== KCNH4, Voltage-gated delayed rectifier potassium channel KCNH4 in Homo sapiens ==

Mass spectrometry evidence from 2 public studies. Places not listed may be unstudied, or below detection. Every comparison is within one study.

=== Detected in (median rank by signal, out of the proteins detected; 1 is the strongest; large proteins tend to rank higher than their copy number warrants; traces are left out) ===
A549 cells (Homo sapiens with Influenza B virus) | rank 190 of 5300 (1 study)

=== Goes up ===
ancestral SARS-CoV-2 (7 days) vs UV-inactivated ancestral virus — human Calu-3 lung adenocarcinoma cells — 1.4× (n=3)
ancestral SARS-CoV-2 (7 days) vs not infected — human Calu-3 lung adenocarcinoma cells — 1.4× (n=3)
alpha variant SARS-CoV-2 (7 days) vs not infected — human Calu-3 lung adenocarcinoma cells — 1.5× (n=3)